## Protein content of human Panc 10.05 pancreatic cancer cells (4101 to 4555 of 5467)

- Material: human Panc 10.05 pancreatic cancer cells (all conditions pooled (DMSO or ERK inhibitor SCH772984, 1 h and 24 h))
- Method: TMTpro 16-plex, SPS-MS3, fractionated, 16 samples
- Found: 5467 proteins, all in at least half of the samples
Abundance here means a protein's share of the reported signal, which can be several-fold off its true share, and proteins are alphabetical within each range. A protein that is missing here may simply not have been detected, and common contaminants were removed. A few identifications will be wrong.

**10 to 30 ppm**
- ABI2
- ABL2
- ABT1
- ACOX3
- ACTR8
- AFG2B
- AGTRAP
- ALKBH1
- ANAPC16
- ANAPC4
- AP4B1
- ARHGAP32
- ARHGAP8
- ARID1B
- ARL6IP4
- ASCC2
- ASPM
- ATG12
- ATP6V0A2
- ATPSCKMT
- BBX
- BOLA3
- BRCA1
- BRD7
- C1GALT1C1
- C2orf69
- C5orf24
- CBLL1
- CBX8
- CCDC137
- CDC25C
- CDC42EP3
- CHCHD5
- CHCHD6
- CKAP2L
- CNOT8
- COG6
- COMMD10
- COMMD9
- CRTC2
- CTPS2
- D2HGDH
- DCTN6
- DDX19B
- DGAT1
- DKK1
- DNAJB14
- DPH7
- DPP8
- DSC2
- DSCC1
- EBP
- ELF1
- EPB41L4B
- EPN2
- ERG28
- EVI5
- FAM83D
- FANCG
- FAT4
- FNBP4
- FZD7
- GINS3
- GLCE
- GPAA1
- HERC1
- IRF2BP1
- JADE2
- KCNAB2
- KCTD14
- KIF1B
- KIN
- KLF4
- KLK6
- KYAT1
- LAMTOR3
- LIMD1
- LIN9
- LLPH
- LMAN2L
- LRCH4
- LTBR
- MACC1
- MAP2K7
- MAPKAP1
- MAPRE3
- MARCKSL1
- MB
- MCRS1
- MED4
- MIOS
- MMADHC
- MORC2
- MPHOSPH8
- MRPL35
- MRPS14
- MRPS18A
- MYADM
- NECAP1
- NEURL4
- NFKBIB
- NFRKB
- NFYB
- NOB1
- NTMT1
- OTUD4
- PARP2
- PARS2
- PAXBP1
- PBXIP1
- PCBD2
- PDZD11
- PEX13
- PEX16
- PGGT1B
- PI4K2B
- POLR1D
- PPP1R37
- PPP1R9A
- PRORP
- PRR12
- PTCD2
- PTGR3
- PTPRJ
- RAB31
- RAB43
- RAI1
- RALGAPB
- RBM7
- RGPD5/RGPD8
- RHOBTB3
- RMND1
- RNF123
- RPF1
- RPP38
- RPUSD2
- RWDD4
- SASH1
- SDR39U1
- SELENOT
- SENP1
- SETD1A
- SETDB1
- SGK3
- SIX4
- SLC38A10
- SLFN11
- SMARCE1
- SNX17
- SP110
- SPAST
- SPECC1
- SPOUT1
- STARD10
- STRIP2
- SUMF1
- TBC1D10A
- TFE3
- TIMP1
- TMEM38B
- TMEM68
- TNFAIP8
- TRIP4
- TRMT11
- TSPAN6
- TUT4
- TXNDC15
- TYW5
- UBE2D1/UBE2D4
- UHRF2
- UIMC1
- UNC93B1
- USP22
- USP3
- VMA12
- WARS2
- WDR48
- WWC1
- WWC2
- ZNF629
- ZNF768
- ZYG11B

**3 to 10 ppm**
- ACAD8
- ACOT11
- ADAM15
- AGAP3
- AIF1L
- ALDH3B1
- ALG12
- ANAPC2
- ANKRD16
- AP1S3
- APEX2
- ARHGEF10L
- ATG13
- ATG2B
- ATG9A
- B3GNT3
- BIN3
- BLZF1
- BSPRY
- C3orf38
- C9orf40
- CACTIN
- CALCOCO1
- CAMKK2
- CAMSAP1
- CARD19
- CASC3
- CCDC102A
- CCM2
- CCND1
- CD276
- CEP41
- CEP76
- CHAC2
- CHEK2
- CHRAC1
- CKS2
- CLDN4
- CLN6
- CLP1
- CMC1
- COL6A2
- COMMD5
- COMMD7
- COMTD1
- COQ5
- COQ8B
- CPNE7
- CROT
- CRYZL1
- CSNK1G2
- CUSTOS
- CWF19L2
- CYLD
- CYSRT1
- DCAF16
- DENND10/DENND10P1
- DERPC
- DGLUCY
- DHX33
- DISP2
- DMAC2L
- DMXL1
- DNAJC15
- DNLZ
- DTD2
- ELF3
- ELL
- EMB
- EPB41
- EPN3
- ERBB2
- FADD
- FAM111A
- FAM193B
- FAM83A
- FBXL12
- FOXK2
- FPGS
- FRG1
- FRMD8
- GDPD1
- GEMIN6
- GMEB1
- GNPTG
- GTF2H4
- GTF3C2
- HDAC4
- HDDC2
- HIRIP3
- HLA-F
- HLCS
- HMGCR
- HSH2D
- ICMT
- ID1
- IFT172
- INCENP
- ITPR1
- KDM6A
- KHK
- KLK10
- LENG9
- LSM1
- LTV1
- LYRM1
- LYRM7
- MAN1A2
- MAP3K4
- MAPKAPK3
- MAST4
- MCAM
- MEA1
- MED13L
- MED25
- MED8
- METTL16
- MFAP1
- MIER3
- MIF4GD
- MLLT6
- MPC2
- MPZL2
- MROH1
- MRPL28
- MRPL42
- MRPL53
- MT-ND5
- MTA3
- MTMR14
- MTMR6
- MZT2B
- NCS1
- NDOR1
- NDUFA6
- NDUFB3
- NDUFB9
- NECTIN4
- NEK1
- NEPRO
- NME3
- NR2C2AP
- NR2F6
- NRBF2
- NUDT16
- NUDT3
- ORC1
- ORMDL2
- OSBPL2
- OVCA2
- PARG
- PASK
- PCMTD1
- PDCD2L
- PEF1
- PHLPP1
- PHRF1
- PIP5K1A
- PMS1
- PNKD
- PNPLA2
- POLR2D
- POLR3F
- POLR3K
- PPT1
- PSMG4
- PTPN9
- PTS
- PUS7L
- PYGO2
- RAB2B
- RAB33B
- RAB4B
- RAD51AP1
- RASSF5
- RBM15B
- RHOB
- RIOK1
- RMND5A
- RNASEH2C
- RPP14
- RPS6KA5
- RRAGA/RRAGB
- RRAGC
- RRM2B
- RRP15
- RRP36
- RSRC1
- RUSF1
- SCAI
- SEL1L3
- SELENOS
- SERGEF
- SETX
- SGF29
- SGTB
- SH2D3A
- SHQ1
- SLBP
- SLC16A7
- SLC29A1
- SLC30A6
- SLC4A2
- SMARCD1
- SNF8
- SNX16
- SOX9
- SPATA31C2/SPATA31C1
- SPG11
- SSH1
- STBD1
- STK25
- STX16
- STXBP6
- SUDS3
- SUPT20H
- SYK
- TAF5L
- TAF8
- TAF9
- TBC1D2B
- TEAD1
- TEP1
- TFAP4
- TFDP1
- TGFBRAP1
- TIMELESS
- TIPIN
- TJAP1
- TMCC3
- TMCO6
- TMED3
- TMEM120B
- TMEM248
- TMEM30A
- TRADD
- TRIM22
- TRUB2
- TSC1
- TSC22D1
- TSSC4
- TSTD1
- TTC39C
- TTC9C
- TTI2
- TUFT1
- UBAP1
- UBE3B
- UBL5
- UBR3
- USP18
- UVRAG
- WBP4
- WDR37
- WDR45B
- WDSUB1
- WEE1
- WFDC2
- WRAP53
- YIPF5
- YJU2
- YPEL5
- ZCCHC3
- ZFP36L2
- ZKSCAN1
- ZMAT2
- ZNF330
- ZNF384
- ZNF574
- ZNF655
- ZNF740
- ZNHIT3
- ZXDC